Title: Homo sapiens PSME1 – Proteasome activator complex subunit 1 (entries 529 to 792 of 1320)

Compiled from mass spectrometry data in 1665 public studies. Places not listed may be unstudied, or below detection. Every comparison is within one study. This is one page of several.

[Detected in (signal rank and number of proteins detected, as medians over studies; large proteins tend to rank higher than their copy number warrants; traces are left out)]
- brown adipocytes: no. 430 of 3100 (1 study)
- neural stem cells: no. 720 of 8400 (2 studies)
- bronchial epithelial cells (Homo sapiens with Severe acute respiratory syndrome coronavirus 2): no. 580 of 5400 (1 study)
- urinary bladder: no. 530 of 4600 (1 study)
- visceral adipose tissue: no. 370 of 2300 (3 studies, 360 to 470)
- nasal secretions: no. 290 of 1400 (1 study)
- small airway: no. 410 of 2600 (1 study)
- mural thrombus: no. 330 of 1700 (1 study)
- prostate: no. 400 of 2500 (4 studies, 220 to 580)
- epithelium overlying fibroblastic foci: no. 400 of 2500 (1 study)
- blood platelets: no. 350 of 1900 (3 studies, 310 to 390)
- bronchoalveolar lavage fluid: no. 340 of 1800 (5 studies, 130 to 440)
- skin fibroblasts: no. 510 of 4100 (9 studies, middle half 430 to 880)
- keratinocytes: no. 510 of 4100 (6 studies, 390 to 990)
- tear fluid and conjunctival cells: no. 270 of 1100 (1 study)
- neuroepithelial stem cells: no. 460 of 3200 (1 study)
- ACH-3P cells: no. 410 of 2600 (1 study)
- Flp-In 293 cells: no. 710 of 7700 (1 study)
- coronary artery endothelial cells: no. 510 of 3900 (4 studies, 370 to 650)
- fibroblastic foci: no. 360 of 2000 (2 studies, 350 to 370)
- lymph node: no. 360 of 2000 (1 study)
- glomerulus: no. 350 of 1800 (5 studies, 230 to 510)
- HT-29 cells: no. 690 of 7100 (6 studies, 200 to 2300)
- OECM-1 cells: no. 670 of 6700 (1 study)
- NCI-H23 cells: no. 600 of 5400 (2 studies, 260 to 940)
- glioblastoma cells: no. 490 of 3600 (7 studies, 230 to 730)
- bronchial epithelial cells (Homo sapiens with Severe acute respiratory syndrome-related coronavirus): no. 600 of 5400 (1 study)
- differentiated neurons: no. 470 of 3200 (1 study)
- SU.86.86 cells: no. 730 of 7900 (1 study)
- Tig120 fibroblasts: no. 490 of 3500 (1 study)
- left ventricle: no. 590 of 5000 (5 studies, 420 to 720)
- BLM cells: no. 730 of 7700 (1 study)
- KM12 cells: no. 620 of 5500 (2 studies, 520 to 730)
- dermal lymphatic endothelial cells: no. 580 of 4600 (1 study)
- dental pulp: no. 250 of 870 (1 study)
- VCaP cells: no. 670 of 6300 (2 studies, 550 to 790)
- placenta: no. 340 of 1600 (3 studies, 160 to 610)
- choroid plexus organoids: no. 670 of 6300 (1 study)
- retina: no. 550 of 4100 (2 studies, 460 to 630)
- luminal progenitor cells: no. 660 of 5800 (1 study)
- RCC4 cells: no. 690 of 6300 (1 study)
- HAP1 cells: no. 720 of 7000 (12 studies, middle half 530 to 870)
- 786-O cells: no. 380 of 1900 (2 studies, 110 to 640)
- anterior lens capsule: no. 640 of 5500 (1 study)
- RT-112 cells: no. 440 of 2600 (2 studies, 270 to 620)
- kidney tubulointerstitium: no. 720 of 6800 (1 study)
- upper respiratory tract swabs (Homo sapiens with Severe acute respiratory syndrome coronavirus 2): no. 300 of 1200 (1 study)
- MSTO-211H spheroids: no. 170 of 360 (1 study)
- Caki-1 cells: no. 410 of 2200 (3 studies, 120 to 470)
- fibroblasts (Homo sapiens with Murine respirovirus): no. 750 of 7300 (1 study)
- valve interstitial cells: no. 770 of 7600 (1 study)
- astrocytes: no. 560 of 4000 (3 studies, 550 to 770)
- bladder cancer cell lines: no. 620 of 4900 (1 study)
- SW1710 cells: no. 450 of 2500 (1 study)
- LNCaP cells: no. 630 of 5000 (8 studies, middle half 470 to 840)
- iPSC-derived podocytes: no. 520 of 3400 (1 study)
- iPSC-derived macrophages: no. 600 of 4500 (4 studies, 74 to 1200)
- A673 cells: no. 690 of 5900 (2 studies, 410 to 970)
- 451Lu cells: no. 570 of 4000 (1 study)
- 3D intestinal model (Homo sapiens with Entamoeba histolytica): no. 320 of 1200 (1 study)
- PLB-985 cells: no. 700 of 5900 (1 study)
- H1944 cells: no. 470 of 2700 (1 study)
- fibroblasts (Homo sapiens with Human betaherpesvirus 5): no. 760 of 6900 (1 study)
- NBL-S cells: no. 570 of 3900 (1 study)
- Huh7 cells (Homo sapiens with SARS coronavirus): no. 740 of 6500 (1 study)
- ChiPS4 cells: no. 570 of 3900 (1 study)
- uterine fluid: no. 450 of 2400 (1 study)
- RD cells (Homo sapiens with Enterovirus A71): no. 470 of 2600 (1 study)
- cerebral thrombus: no. 210 of 530 (1 study)
- anus: no. 460 of 2600 (1 study)
- right ventricle myocardium: no. 470 of 2600 (1 study)
- triple-negative breast cancer cells: no. 440 of 2300 (1 study)
- semen: no. 330 of 1300 (2 studies, 260 to 400)
- craniopharyngioma: no. 560 of 3600 (1 study)
- ovary: no. 560 of 3600 (2 studies, 440 to 680)
- brain microvascular endothelial cells: no. 650 of 4900 (5 studies, 320 to 760)
- surgical drain fluid: no. 380 of 1700 (1 study)
- BEAS-2B cells: no. 470 of 2500 (3 studies, 190 to 660)
- meningioma: no. 310 of 1100 (3 studies, 240 to 320)
- QH cells: no. 560 of 3500 (1 study)
- intrahepatic cholangiocarcinoma cell lines: no. 480 of 2700 (1 study)
- liver spheroids: no. 570 of 3700 (2 studies, 550 to 600)
- myotubes: no. 480 of 2500 (3 studies, 320 to 1200)
- C-28/I2 cells: no. 590 of 3800 (1 study)
- intermediate monocytes: no. 610 of 4100 (1 study)
- bronchial epithelial cells: no. 580 of 3700 (3 studies, 430 to 590)
- cerebral organoids: no. 700 of 5400 (9 studies, middle half 620 to 860)
- iris: no. 500 of 2800 (1 study)
- B-ALL cells: no. 410 of 1800 (1 study)
- pancreas: no. 570 of 3600 (6 studies, 270 to 650)
- decidua: no. 420 of 1900 (1 study)
- testis: no. 730 of 5700 (1 study)
- AC16 cells (Homo sapiens with Severe acute respiratory syndrome coronavirus 2): no. 640 of 4400 (1 study)
- sonicate fluid: no. 420 of 1900 (2 studies, 390 to 440)
- HT-1080 cells: no. 690 of 5000 (5 studies, 430 to 960)
- A549-ACE2 cells (Homo sapiens with Severe acute respiratory syndrome coronavirus 2): no. 730 of 5700 (3 studies, 510 to 1200)
- SCC13 cells: no. 640 of 4400 (1 study)
- SK-HEP-1 cells: no. 590 of 3600 (1 study)
- right atrium: no. 700 of 5200 (2 studies, 700 to 710)
- vestibular schwannoma: no. 220 of 530 (1 study)
- A549-ACE2 cells: no. 740 of 5700 (3 studies, 580 to 1500)
- medulloblastoma: no. 870 of 7700 (2 studies, 490 to 1200)
- iPSC-derived cardiomyocyte differentiation culture: no. 660 of 4400 (1 study)
- breast: no. 510 of 2600 (5 studies, 230 to 680)
- glioblastoma stem cells: no. 590 of 3400 (1 study)
- RMG-1 cells: no. 510 of 2500 (1 study)
- left atrium: no. 740 of 5300 (1 study)
- pluripotent stem cell-derived neurons: no. 650 of 4100 (1 study)
- bone marrow mesenchymal stem cells: no. 640 of 4000 (3 studies, 390 to 1200)
- trophoblast stem cells: no. 740 of 5200 (2 studies, 460 to 1000)
- LS174T cells: no. 710 of 4700 (2 studies, 310 to 1100)
- hESC-derived organoids: no. 870 of 7200 (1 study)
- cortical organoids: no. 720 of 4800 (5 studies, 480 to 1000)
- HPDE cells: no. 520 of 2500 (1 study)
- kidney cortex: no. 700 of 4600 (2 studies, 440 to 970)
- skeletal muscle myotubes: no. 610 of 3400 (2 studies, 490 to 720)
- T24 cells: no. 570 of 3000 (3 studies, 310 to 710)
- SCC-25 cells: no. 600 of 3300 (1 study)
- iPSC-derived neural cells: no. 960 of 8300 (1 study)
- bile: no. 480 of 2000 (2 studies, 420 to 530)
- Flp-In T-REx 293 cells: no. 970 of 8300 (1 study)
- hepatic progenitor cells: no. 620 of 3400 (1 study)
- HFF-1 cells (Homo sapiens with Monkeypox virus): no. 590 of 3000 (1 study)
- HCCLM3 cells: no. 820 of 5800 (1 study)
- neural progenitor cells: no. 670 of 4000 (6 studies, 190 to 930)
- hepatocyte-like cells: no. 620 of 3300 (1 study)
- retinal pigment epithelium: no. 910 of 7100 (1 study)
- pancreatic stroma: no. 480 of 2000 (1 study)
- teratoma: no. 630 of 3400 (1 study)
- seminal vesicle: no. 460 of 1800 (1 study)
- HFFF-TERT fibroblasts (Homo sapiens with Human betaherpesvirus 5): no. 900 of 7000 (2 studies, 690 to 1100)
- heart left ventricle: no. 600 of 3100 (5 studies, 520 to 1500)
- kidney organoids: no. 670 of 3800 (2 studies, 190 to 1200)
- breast lobules: no. 330 of 900 (1 study)
- menstrual blood-derived mesenchymal stem cells: no. 390 of 1300 (1 study)
- pancreatic tumor stroma: no. 480 of 1900 (1 study)
- OMM2.5 cells: no. 640 of 3400 (1 study)
- brain organoids (Homo sapiens with Oropouche virus): no. 800 of 5200 (1 study)
- cervical squamous cell carcinoma cells: no. 880 of 6300 (1 study)
- alveoli: no. 420 of 1400 (1 study)
- OCI cells: no. 600 of 2900 (1 study)
- alveolar type 2 epithelial cells: no. 580 of 2600 (1 study)
- epiretinal membrane: no. 380 of 1200 (1 study)
- endometrial stromal cells: no. 400 of 1300 (1 study)
- bile duct: no. 600 of 2800 (2 studies, 500 to 700)
- LGG275 astrocytoma cells: no. 830 of 5300 (1 study)
- placental villi (Homo sapiens with Zika virus): no. 650 of 3200 (1 study)
- cardiac organoids: no. 840 of 5200 (2 studies, 620 to 1100)
- K562 cells: no. 890 of 5900 (23 studies, middle half 520 to 1300)
- T-REx-293 cells: no. 980 of 7100 (2 studies, 710 to 1300)
- iPSC-derived astrocytes: no. 960 of 6800 (4 studies, 520 to 1900)
- sputum: no. 440 of 1400 (4 studies, 210 to 610)
- bone marrow mesenchymal stromal cells: no. 820 of 4800 (2 studies, 790 to 850)
- differentiated SH-SY5Y cells: no. 430 of 1300 (1 study)
- adrenal medulla: no. 580 of 2400 (1 study)
- WM989-A6-G3 cells: no. 200 of 280 (1 study)
- thyroid: no. 520 of 1900 (3 studies, 410 to 820)
- QBI-293 cells: no. 990 of 7000 (1 study)
- Huh7 xenograft tumor (Homo sapiens with Mus musculus): no. 790 of 4400 (1 study)
- tubulointerstitium: no. 430 of 1300 (1 study)
- WPMY-1 cells: no. 660 of 3100 (1 study)
- saliva: no. 330 of 770 (9 studies, middle half 190 to 480)
- ERα-CALUX cells: no. 820 of 4700 (1 study)
- Ishikawa cells: no. 880 of 5400 (2 studies, 790 to 980)
- U251 cells: no. 900 of 5400 (3 studies, 520 to 930)
- Huh7 cells (Homo sapiens with Severe acute respiratory syndrome coronavirus 2): no. 940 of 5900 (2 studies, 820 to 1100)
- cardiac microtissue: no. 710 of 3300 (1 study)
- H460 cells: no. 850 of 4800 (2 studies, 540 to 1200)
- sweat: no. 370 of 920 (2 studies, 360 to 380)
- iPSC-derived cardiomyocytes: no. 840 of 4600 (8 studies, middle half 690 to 900)
- HEK293 cells: no. 900 of 5300 (52 studies, middle half 660 to 1200)
- placental villi: no. 700 of 3200 (1 study)
- NCM460 cells: no. 460 of 1300 (1 study)
- endometrial organoids: no. 400 of 1100 (1 study)
- Hep3B2.1-7 cells: no. 1000 of 6600 (1 study)
- skeletal muscle fibers: no. 600 of 2300 (6 studies, 500 to 1000)
- trigeminal ganglion: no. 600 of 2300 (1 study)
- meninges: no. 660 of 2800 (2 studies, 310 to 1000)
- H9 embryonic stem cells: no. 850 of 4600 (1 study)
- femoral artery: no. 760 of 3600 (1 study)
- brainstem: no. 800 of 4000 (1 study)
- heart: no. 670 of 2800 (5 studies, 390 to 840)
- LM2 cells: no. 1100 of 7400 (1 study)
- vagina (microbial community with Homo sapiens): no. 290 of 520 (1 study)
- bone marrow mesenchymal progenitor cells: no. 760 of 3500 (1 study)
- breast cell lines: no. 620 of 2300 (1 study)
- HEK293T cells: no. 940 of 5300 (46 studies, middle half 730 to 1400)
- SK-MEL-28 cells: no. 1100 of 7000 (2 studies, 710 to 1400)
- induced pluripotent stem cells: no. 1100 of 7000 (20 studies, middle half 800 to 1400)
- stem cell-derived cerebral organoids: no. 970 of 5600 (1 study)
- KCNR cells: no. 1200 of 8700 (1 study)
- 293T cells (Homo sapiens with Severe acute respiratory syndrome coronavirus 2): no. 1100 of 7600 (1 study)
- UPMM3 cells: no. 750 of 3200 (1 study)
- Mast97 cells: no. 1200 of 8700 (1 study)
- endothelial cells: no. 680 of 2700 (2 studies, 440 to 930)
- muscle-tendon tissue: no. 730 of 3000 (1 study)
- SK-N-BE(2) cells: no. 1100 of 6600 (2 studies, 900 to 1300)
- lymph node perfusate: no. 520 of 1500 (1 study)
- lung airway cells: no. 520 of 1500 (1 study)
- iPS cells: no. 780 of 3400 (5 studies, 600 to 870)
- induced neurons: no. 1000 of 5900 (5 studies, 860 to 1900)
- iPSC-derived cardiac cells: no. 1100 of 6800 (1 study)
- MAST109 cells: no. 1300 of 8700 (1 study)
- Patu-T cells: no. 720 of 2800 (1 study)
- SK-N-BE(2)-C cells: no. 940 of 4700 (1 study)
- SNU-475 cells: no. 440 of 1000 (1 study)
- interventricular septum: no. 1000 of 5400 (1 study)
- HEK293T cells (Homo sapiens with Severe acute respiratory syndrome coronavirus 2): no. 1000 of 5200 (1 study)
- amnion: no. 630 of 2100 (1 study)
- SCaBER cells: no. 1000 of 5400 (1 study)
- Hs 578T cells: no. 1000 of 5600 (2 studies, 920 to 1200)
- MO3.13 cells: no. 700 of 2600 (2 studies, 390 to 1000)
- melanoma tumor: no. 720 of 2700 (1 study)
- 293T cells: no. 1000 of 5400 (2 studies, 900 to 1100)
- dermal interstitial fluid: no. 500 of 1300 (1 study)
- A549 cells (Homo sapiens with Human adenovirus C serotype 5): no. 1000 of 5600 (1 study)
- SW480 and SW620 cells: no. 850 of 3700 (1 study)
- UPMM2 cells: no. 770 of 3000 (1 study)
- neuroblastoma cells: no. 560 of 1600 (3 studies, 220 to 730)
- osteosarcoma cells: no. 1200 of 7100 (1 study)
- KYSE-270 cells: no. 1300 of 8300 (1 study)
- medulloblastoma tumor: no. 1300 of 8300 (1 study)
- mammary gland: no. 440 of 950 (1 study)
- 92-1 cells: no. 770 of 2900 (1 study)
- SU-DIPGXIII cells: no. 730 of 2600 (1 study)
- myoblasts: no. 740 of 2700 (2 studies, 450 to 1000)
- 3D intestinal model: no. 470 of 1100 (1 study)
- sperm: no. 830 of 3300 (8 studies, middle half 570 to 1400)
- appendix: no. 650 of 2000 (1 study)
- SGBS preadipocytes: no. 740 of 2600 (1 study)
- renal proximal tubular epithelial cells (Homo sapiens with BK polyomavirus): no. 1300 of 7500 (1 study)
- bone marrow stromal cells: no. 770 of 2800 (2 studies, 630 to 920)
- cardiac fibroblasts: no. 830 of 3200 (2 studies, 350 to 1300)
- skeletal muscle: no. 680 of 2100 (16 studies, middle half 560 to 810)
- UM-UC-3 cells: no. 950 of 4100 (2 studies, 680 to 1200)
- sural nerve: no. 450 of 920 (1 study)
- gingival crevicular fluid: no. 440 of 880 (1 study)
- renal proximal tubular epithelial cells: no. 1300 of 7500 (1 study)
- Huh-7 Lunet cells: no. 780 of 2700 (1 study)
- olfactory bulb: no. 830 of 3000 (2 studies, 670 to 990)
- RH36 cells: no. 980 of 4300 (1 study)
- right atrial appendage: no. 960 of 3900 (1 study)
- PC-3 and PC-3M cells: no. 790 of 2600 (1 study)
- left ventricle myocardium: no. 800 of 2700 (3 studies, 260 to 1800)
- UMRC-2 cells: no. 770 of 2400 (1 study)
- MKN45 cells: no. 780 of 2400 (1 study)
- SF188 cells: no. 840 of 2800 (1 study)
- placenta barrier model: no. 1300 of 7000 (1 study)
- embryonic stem cells: no. 1400 of 7200 (5 studies, 510 to 1700)
- myospheres: no. 800 of 2500 (1 study)
- abdominal aorta: no. 400 of 600 (1 study)
- medulla oblongata: no. 870 of 2900 (1 study)
- Huh7 cells (Homo sapiens with MERS coronavirus): no. 1400 of 6900 (1 study)
- MNT-1 cells: no. 1200 of 5800 (2 studies, 840 to 1700)
- ReN-derived astrocytes: no. 800 of 2300 (1 study)
- HD-MB03 cells: no. 1100 of 4300 (2 studies, 900 to 1300)
- 2102Ep cells: no. 940 of 3200 (1 study)
- Huh7 cells (Homo sapiens with Zika virus): no. 700 of 1800 (1 study)
- HK-2 cells: no. 1100 of 4600 (2 studies, 940 to 1300)
- NUGC cells: no. 790 of 2200 (1 study)
- wound fluid: no. 460 of 750 (1 study)
- NCI-H838 cells: no. 940 of 3100 (1 study)
- RERF-LC-KJ cells: no. 960 of 3300 (1 study)
- OMM2.3 cells: no. 970 of 3300 (1 study)